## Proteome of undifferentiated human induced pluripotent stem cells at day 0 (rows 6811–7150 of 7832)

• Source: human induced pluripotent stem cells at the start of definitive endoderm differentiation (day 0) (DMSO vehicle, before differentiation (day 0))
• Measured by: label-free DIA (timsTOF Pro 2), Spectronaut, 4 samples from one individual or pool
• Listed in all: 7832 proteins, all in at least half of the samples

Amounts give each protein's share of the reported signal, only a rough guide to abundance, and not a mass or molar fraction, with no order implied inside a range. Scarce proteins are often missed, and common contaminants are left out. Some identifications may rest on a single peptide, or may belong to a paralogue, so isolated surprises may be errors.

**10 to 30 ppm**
symbol	protein
ABCB10	ATP-binding cassette sub-family B member 10, mitochondrial
ABHD5	1-acylglycerol-3-phosphate O-acyltransferase ABHD5
ACVR2A	Activin receptor type-2A
ADAMTS1	A disintegrin and metalloproteinase with thrombospondin motifs 1
ADGRG2	Adhesion G-protein coupled receptor G2
ADM	Pro-adrenomedullin
ADSS1	Adenylosuccinate synthetase isozyme 1
AKR1C1	Aldo-keto reductase family 1 member C1
ALG10/ALG10B	Dol-P-Glc:Glc(2)Man(9)GlcNAc(2)-PP-Dol alpha-1,2-glucosyltransferase
AP3B2	AP-3 complex subunit beta-2
ARFRP1	ADP-ribosylation factor-related protein 1
ARHGAP11A	Rho GTPase-activating protein 11A
ARHGAP18	Rho GTPase-activating protein 18
ARHGEF12	Rho guanine nucleotide exchange factor 12
ARL14EP	ARL14 effector protein
ARL6	ADP-ribosylation factor-like protein 6
ASB6	Ankyrin repeat and SOCS box protein 6
ASF1A	Histone chaperone ASF1A
ASTE1	Single-strand DNA endonuclease ASTE1
ATE1	Arginyl-tRNA--protein transferase 1
ATF6	Cyclic AMP-dependent transcription factor ATF-6 alpha
ATF7	Cyclic AMP-dependent transcription factor ATF-7
ATG2B	Autophagy-related protein 2 homolog B
ATP11A	Phospholipid-transporting ATPase IH
ATRIP	ATR-interacting protein
AXL	Tyrosine-protein kinase receptor UFO
B2M	Beta-2-microglobulin
BBS2	BBSome complex member BBS2
BLOC1S4	Biogenesis of lysosome-related organelles complex 1 subunit 4
BLOC1S5	Biogenesis of lysosome-related organelles complex 1 subunit 5
BRWD1	Bromodomain and WD repeat-containing protein 1
BSDC1	BSD domain-containing protein 1
C18orf21	UPF0711 protein C18orf21
C9orf72	Guanine nucleotide exchange factor C9orf72
CABIN1	Calcineurin-binding protein cabin-1
CACHD1	VWFA and cache domain-containing protein 1
CADPS	Calcium-dependent secretion activator 1
CAMK1D	Calcium/calmodulin-dependent protein kinase type 1D
CAMSAP2	Calmodulin-regulated spectrin-associated protein 2
CAPN7	Calpain-7
CASP2	Caspase-2
CCDC93	Coiled-coil domain-containing protein 93
CCNT1	Cyclin-T1
CD40	Tumor necrosis factor receptor superfamily member 5
CDC42EP2	Cdc42 effector protein 2
CDCA3	Cell division cycle-associated protein 3
CDCA7	Cell division cycle-associated protein 7
CDKN1C	Cyclin-dependent kinase inhibitor 1C
CDR2	Cerebellar degeneration-related protein 2
CEACAM7	Cell adhesion molecule CEACAM7
CENPU	Centromere protein U
CEP250	Centrosome-associated protein CEP250
CEP41	Centrosomal protein of 41 kDa
CEP55	Centrosomal protein of 55 kDa
CHGA	Chromogranin-A
CHST10	Carbohydrate sulfotransferase 10
CHST12	Carbohydrate sulfotransferase 12
CLEC16A	Protein CLEC16A
CNOT4	CCR4-NOT transcription complex subunit 4
CNOT8	CCR4-NOT transcription complex subunit 8
COG8	Conserved oligomeric Golgi complex subunit 8
COL4A5	Collagen alpha-5(IV) chain
COL6A3	Collagen alpha-3(VI) chain
COMMD4	COMM domain-containing protein 4
COX17	Cytochrome c oxidase copper chaperone
CPZ	Carboxypeptidase Z
CRACD	Capping protein-inhibiting regulator of actin dynamics
CRELD1	Protein disulfide isomerase CRELD1
CSNK1G2	Casein kinase I isoform gamma-2
CWC25	Pre-mRNA-splicing factor CWC25 homolog
CYB561D2	Transmembrane reductase CYB561D2
CYBC1	Cytochrome b-245 chaperone 1
CYRIA	CYFIP-related Rac1 interactor A
D2HGDH	D-2-hydroxyglutarate dehydrogenase, mitochondrial
DCAF15	DDB1- and CUL4-associated factor 15
DCAF5	DDB1- and CUL4-associated factor 5
DCP1B	mRNA-decapping enzyme 1B
DDHD1	Phospholipase DDHD1
DDX25	ATP-dependent RNA helicase DDX25
DENND4B	DENN domain-containing protein 4B
DHX32	Putative pre-mRNA-splicing factor ATP-dependent RNA helicase DHX32
DHX40	Probable ATP-dependent RNA helicase DHX40
DNMBP	Dynamin-binding protein
DNTTIP1	Deoxynucleotidyltransferase terminal-interacting protein 1
DOCK2	Dedicator of cytokinesis protein 2
DONSON	Protein downstream neighbor of Son
DOP1B	Protein DOP1B
DROSHA	Ribonuclease 3
DYNC2I1	Cytoplasmic dynein 2 intermediate chain 1
E2F6	Transcription factor E2F6
EDRF1	Erythroid differentiation-related factor 1
EFCAB14	EF-hand calcium-binding domain-containing protein 14
EIF1B	Eukaryotic translation initiation factor 1b
ENOSF1	Mitochondrial enolase superfamily member 1
EPHA4	Ephrin type-A receptor 4
EPM2AIP1	EPM2A-interacting protein 1
ERF	ETS domain-containing transcription factor ERF
ESS2	Splicing factor ESS-2 homolog
FADS3	Fatty acid desaturase 3
FAM110A	Protein FAM110A
FAM193A	Protein FAM193A
FAM53C	Protein FAM53C
FAM8A1	Protein FAM8A1
FBLN2	Fibulin-2
FBN1	Fibrillin-1
FBN3	Fibrillin-3
FBXL20	F-box/LRR-repeat protein 20
FBXO3	F-box only protein 3
FBXO42	F-box only protein 42
FEM1B	Protein fem-1 homolog B
FHIP2A	FHF complex subunit HOOK interacting protein 2A
FIRRM	FIGNL1-interacting regulator of recombination and mitosis
GALNT10	Polypeptide N-acetylgalactosaminyltransferase 10
GNG12	Guanine nucleotide-binding protein G(I)/G(S)/G(O) subunit gamma-12
GNPDA2	Glucosamine-6-phosphate deaminase 2
GPD1L	Glycerol-3-phosphate dehydrogenase 1-like protein
GPR108	Protein GPR108
GREB1L	GREB1-like protein
GRIA1	Glutamate receptor 1
GSDME	Gasdermin-E
GSTM3	Glutathione S-transferase Mu 3
GYG2	Glycogenin-2
HAPLN1	Hyaluronan and proteoglycan link protein 1
HINT3	Adenosine 5'-monophosphoramidase HINT3
HMGA2	High mobility group protein HMGI-C
HROB	Homologous recombination OB-fold protein
HSPBAP1	HSPB1-associated protein 1
IFT80	Intraflagellar transport protein 80 homolog
IGFBP4	Insulin-like growth factor-binding protein 4
INA	Alpha-internexin
IRAK4	Interleukin-1 receptor-associated kinase 4
ITPKB	Inositol-trisphosphate 3-kinase B
ITPKC	Inositol-trisphosphate 3-kinase C
ITPR2	Inositol 1,4,5-trisphosphate-gated calcium channel ITPR2
JAG1	Protein jagged-1
KALRN	Kalirin
KAT5	Histone acetyltransferase KAT5
KCTD10	BTB/POZ domain-containing adapter for CUL3-mediated RhoA degradation protein 3
KIAA0319L	Dyslexia-associated protein KIAA0319-like protein
KIAA1586	E3 SUMO-protein ligase KIAA1586
KIFAP3	Kinesin-associated protein 3
KRIT1	Krev interaction trapped protein 1
LEFTY2	Left-right determination factor 2
LIFR	Leukemia inhibitory factor receptor
LIPT1	Lipoyl amidotransferase LIPT1, mitochondrial
LMBRD1	Lysosomal cobalamin transport escort protein LMBD1
LRCH3	DISP complex protein LRCH3
LRP8	Low-density lipoprotein receptor-related protein 8
LRRC42	Leucine-rich repeat-containing protein 42
LRSAM1	E3 ubiquitin-protein ligase LRSAM1
LYSMD1	LysM and putative peptidoglycan-binding domain-containing protein 1
MAP1LC3A	Microtubule-associated protein 1 light chain 3 alpha
MAP3K1	Mitogen-activated protein kinase kinase kinase 1
MAPKAP1	Target of rapamycin complex 2 subunit MAPKAP1
MBD4	Methyl-CpG-binding domain protein 4
MBLAC2	Acyl-coenzyme A thioesterase MBLAC2
MCM10	Protein MCM10 homolog
MCUR1	Mitochondrial calcium uniporter regulator 1
MED22	Mediator of RNA polymerase II transcription subunit 22
MED28	Mediator of RNA polymerase II transcription subunit 28
MED6	Mediator of RNA polymerase II transcription subunit 6
MET	Hepatocyte growth factor receptor
MEX3C	RNA-binding E3 ubiquitin-protein ligase MEX3C
MIB1	E3 ubiquitin-protein ligase MIB1
MICALL1	MICAL-like protein 1
MIEN1	Migration and invasion enhancer 1
MIER3	Mesoderm induction early response protein 3
MLF1	Myeloid leukemia factor 1
MMP2	72 kDa type IV collagenase
MON1B	Vacuolar fusion protein MON1 homolog B
MPP7	MAGUK p55 subfamily member 7
MT-ND4	NADH-ubiquinone oxidoreductase chain 4
MT1B	Metallothionein-1B
MT1H	Metallothionein-1H
MTFR1L	Mitochondrial fission regulator 1-like
MTHFSD	Methenyltetrahydrofolate synthase domain-containing protein
MTRES1	Mitochondrial transcription rescue factor 1
N4BP2	NEDD4-binding protein 2
NACC2	Nucleus accumbens-associated protein 2
NCOA1	Nuclear receptor coactivator 1
NCOA4	Nuclear receptor coactivator 4
NCOA6	Nuclear receptor coactivator 6
NDUFAF6	NADH dehydrogenase (ubiquinone) complex I, assembly factor 6
NEDD4	E3 ubiquitin-protein ligase NEDD4
NEK2	Serine/threonine-protein kinase Nek2
NEURL4	Neuralized-like protein 4
NFX1	Transcriptional repressor NF-X1
NID1	Nidogen-1
NKIRAS1	NF-kappa-B inhibitor-interacting Ras-like protein 1
NLGN3	Neuroligin-3
NOL12	Nucleolar protein 12
NOTCH1	Neurogenic locus notch homolog protein 1
NTAN1	Protein N-terminal asparagine amidohydrolase
NUDT19	Acyl-coenzyme A diphosphatase NUDT19
PAK3	Serine/threonine-protein kinase PAK 3
PANK3	Pantothenate kinase 3
PBX3	Pre-B-cell leukemia transcription factor 3
PCDH11X	Protocadherin-11 X-linked
PCDHB3	Protocadherin beta-3
PCLAF	PCNA-associated factor
PCOLCE	Procollagen C-endopeptidase enhancer 1
PDLIM3	PDZ and LIM domain protein 3
PECR	Peroxisomal trans-2-enoyl-CoA reductase
PELI1	E3 ubiquitin-protein ligase pellino homolog 1
PEX1	Peroxisomal ATPase PEX1
PEX13	Peroxisomal membrane protein PEX13
PEX14	Peroxisomal membrane protein PEX14
PGBD5	PiggyBac transposable element-derived protein 5
PGS1	CDP-diacylglycerol--glycerol-3-phosphate 3-phosphatidyltransferase, mitochondrial
PHF20	PHD finger protein 20
PI4K2B	Phosphatidylinositol 4-kinase type 2-beta
PICK1	PRKCA-binding protein
PIK3CA	Phosphatidylinositol 4,5-bisphosphate 3-kinase catalytic subunit alpha isoform
PLEKHA6	Pleckstrin homology domain-containing family A member 6
PNPLA4	Patatin-like phospholipase domain-containing protein 4
POLL	DNA polymerase lambda
POMGNT1	Protein O-linked-mannose beta-1,2-N-acetylglucosaminyltransferase 1
POMGNT2	Protein O-linked-mannose beta-1,4-N-acetylglucosaminyltransferase 2
POMK	Protein O-mannose kinase
POMP	Proteasome maturation protein
PPP1R37	Protein phosphatase 1 regulatory subunit 37
PREX2	Phosphatidylinositol 3,4,5-trisphosphate-dependent Rac exchanger 2 protein
PRKAB2	5'-AMP-activated protein kinase subunit beta-2
PRMT9	Protein arginine N-methyltransferase 9
PRPF40B	Pre-mRNA-processing factor 40 homolog B
PTN	Pleiotrophin
PTOV1	Prostate tumor-overexpressed gene 1 protein
PTRHD1	Putative peptidyl-tRNA hydrolase PTRHD1
PTS	6-pyruvoyl tetrahydrobiopterin synthase
PURB	Transcriptional regulator protein Pur-beta
PYGO2	Pygopus homolog 2
RAD51B	DNA repair protein RAD51 homolog 2
RAD54L	DNA repair and recombination protein RAD54-like
RASSF2	Ras association domain-containing protein 2
RCBTB2	RCC1 and BTB domain-containing protein 2
REPIN1	DNA-binding protein REPIN1
REXO1L1P	Putative exonuclease GOR
RIMKLA	N-acetylaspartylglutamate synthase A
RIPOR2	Rho family-interacting cell polarization regulator 2
RLIG1	RNA ligase 1
RND3	Rho-related GTP-binding protein RhoE
RNF115	E3 ubiquitin-protein ligase RNF115
RNF145	RING finger protein 145
RNF169	E3 ubiquitin-protein ligase RNF169
RPP40	Ribonuclease P protein subunit p40
RXRA	Retinoic acid receptor RXR-alpha
S100A9	Protein S100-A9
SAV1	Protein salvador homolog 1
SCNM1	Sodium channel modifier 1
SDC2	Syndecan-2
SELENOS	Selenoprotein S
SENP8	Sentrin-specific protease 8
SERAC1	Protein SERAC1
SERPINI1	Neuroserpin
SETD2	Histone-lysine N-methyltransferase SETD2
SETD6	N-lysine methyltransferase SETD6
SH3PXD2A	SH3 and PX domain-containing protein 2A
SH3RF1	E3 ubiquitin-protein ligase SH3RF1
SIRT2	NAD-dependent protein deacetylase sirtuin-2
SLC17A5	Sialin
SLC35B1	Solute carrier family 35 member B1
SLC35B4	Nucleotide sugar transporter SLC35B4
SLC35E2B	Solute carrier family 35 member E2B
SLFN13	Schlafen family member 13
SLFN5	Schlafen family member 5
SLX4	Structure-specific endonuclease subunit SLX4
SMC1B	Structural maintenance of chromosomes protein 1B
SMCR8	Guanine nucleotide exchange protein SMCR8
SNAPC3	snRNA-activating protein complex subunit 3
SNX7	Sorting nexin-7
SOCS2	Suppressor of cytokine signaling 2
SOX11	Transcription factor SOX-11
SP2	Transcription factor Sp2
SPATS2	Spermatogenesis-associated serine-rich protein 2
SPICE1	Spindle and centriole-associated protein 1
SPRY4	Protein sprouty homolog 4
SRD5A3	Polyprenal reductase
SRGAP1	SLIT-ROBO Rho GTPase-activating protein 1
SRPX	Sushi repeat-containing protein SRPX
ST14	Suppressor of tumorigenicity 14 protein
STAP2	Signal-transducing adaptor protein 2
STARD3	StAR-related lipid transfer protein 3
STIL	SCL-interrupting locus protein
STK11	Serine/threonine-protein kinase STK11
STK33	Serine/threonine-protein kinase 33
STRA6	Receptor for retinol uptake STRA6
SULF2	Extracellular sulfatase Sulf-2
SUN2	SUN domain-containing protein 2
SYN1	Synapsin-1
TADA2B	Transcriptional adapter 2-beta
TAF1A	TATA box-binding protein-associated factor RNA polymerase I subunit A
TAP1	Antigen peptide transporter 1
TCTN3	Tectonic-3
TENT5B	Terminal nucleotidyltransferase 5B
TEX30	Testis-expressed protein 30
TGOLN2	Trans-Golgi network integral membrane protein 2
THEM4	Acyl-coenzyme A thioesterase THEM4
TIMM9	Mitochondrial import inner membrane translocase subunit Tim9
TLE5	TLE family member 5
TMEFF1	Tomoregulin-1
TMEM179B	Transmembrane protein 179B
TMEM181	Transmembrane protein 181
TMEM41A	Transmembrane protein 41A
TMEM59	Transmembrane protein 59
TMEM67	Meckelin
TNK2	Activated CDC42 kinase 1
TOB2	Protein Tob2
TOM1L1	TOM1-like protein 1
TPST1	Protein-tyrosine sulfotransferase 1
TRAF4	TNF receptor-associated factor 4
TRAFD1	TRAF-type zinc finger domain-containing protein 1
TRAPPC10	Trafficking protein particle complex subunit 10
TRAPPC6A	Trafficking protein particle complex subunit 6A
TRERF1	Transcriptional-regulating factor 1
TRIM4	E3 ubiquitin-protein ligase TRIM4
TRIM46	Tripartite motif-containing protein 46
TRMT13	tRNA:m(4)X modification enzyme TRM13 homolog
TSC1	Hamartin
TXNL4B	Thioredoxin-like protein 4B
TYW3	tRNA wybutosine-synthesizing protein 3 homolog
UBXN2A	UBX domain-containing protein 2A
UIMC1	BRCA1-A complex subunit RAP80
UNC93B1	Protein unc-93 homolog B1
USP1	Ubiquitin carboxyl-terminal hydrolase 1
VAMP2	Vesicle-associated membrane protein 2
VPS13D	Intermembrane lipid transfer protein VPS13D
WDFY2	WD repeat and FYVE domain-containing protein 2
YIPF5	Protein YIPF5
YPEL5	Protein yippee-like 5
ZCRB1	Zinc finger CCHC-type and RNA-binding motif-containing protein 1
ZDHHC5	Palmitoyltransferase ZDHHC5
ZFHX2	Zinc finger homeobox protein 2
ZFY	Zinc finger Y-chromosomal protein
ZIC3	Zinc finger protein ZIC 3
ZNF445	Zinc finger protein 445
ZNF696	Zinc finger protein 696
ZNF701	Zinc finger protein 701
ZNF740	Zinc finger protein 740
ZNF845	Zinc finger protein 845
ZZEF1	Zinc finger ZZ-type and EF-hand domain-containing protein 1